# Sus scrofa RGN (Regucalcin)

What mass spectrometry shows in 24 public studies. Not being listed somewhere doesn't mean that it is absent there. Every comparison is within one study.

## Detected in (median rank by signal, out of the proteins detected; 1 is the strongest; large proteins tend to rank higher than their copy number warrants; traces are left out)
  liver	no. 16 of 3700 (2 studies, 15 to 16)
  pancreas	no. 830 of 6500 (2 studies, 740 to 920)
  kidney	no. 620 of 3300 (1 study)
  fermented sausage (Sus scrofa with Lactococcus lactis)	no. 490 of 1900 (1 study)
  granulosa cells	no. 1200 of 3100 (1 study)
  endometrium	no. 1500 of 5100 (1 study)
  skeletal muscle	no. 1200 of 3000 (1 study)
  lung	no. 1500 of 4200 (2 studies, 1100 to 1900)
  cerebral cortex	no. 1600 of 4600 (1 study)
  jejunum	no. 1500 of 3500 (1 study)
  longissimus dorsi muscle	no. 1800 of 5100 (1 study)
  duodenum	no. 1700 of 3500 (1 study)
  lung	no. 1900 of 4600 (1 study)
  left ventricle	no. 2200 of 5000 (1 study)
  right ventricle	no. 2200 of 5000 (1 study)
  pituitary gland	no. 2500 of 6400 (1 study)
  left atrium	no. 2500 of 5200 (1 study)
  heart left ventricle	no. 2000 of 3500 (1 study)
  lung lower lobe	no. 2100 of 3200 (1 study)
  stomach pylorus	no. 2100 of 3000 (1 study)
  caudate nucleus	no. 2700 of 5100 (1 study)
  right atrium	no. 2800 of 5200 (1 study)

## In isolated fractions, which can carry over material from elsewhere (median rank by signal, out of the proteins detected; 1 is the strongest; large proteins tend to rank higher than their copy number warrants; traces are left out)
  liver, cytosol	no. 10 of 1300 (1 study)
  liver, microsomes	no. 37 of 1800 (1 study)
  liver, microsomes	no. 54 of 1600 (1 study)
  kidney, cytosol	no. 270 of 1600 (1 study)
  seminal plasma, extracellular vesicles	no. 350 of 1500 (2 studies, 220 to 490)

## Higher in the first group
  liver microsomes of Göttingen minipigs | postnatal day 28 vs adult | 1.8x (n=4)
  longissimus dorsi muscle of large-body Lijiang pigs | 6 months vs 0 months old, large-body Lijiang pigs | 1.9x (n=3)
  longissimus dorsi muscle of small-body Lijiang pigs | 6 months vs 0 months old, small-body Lijiang pigs | 1.9x (n=3)

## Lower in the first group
  skeletal muscle (tibialis cranialis) of 3.5-month-old pigs | Duchenne muscular dystrophy model (DMD exon 52 deletion) vs wild type | 1.8x (n=3)

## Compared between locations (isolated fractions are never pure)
  gastrointestinal mucus of adult pig | jejunum vs proximal colon | 1.6x higher (n=3)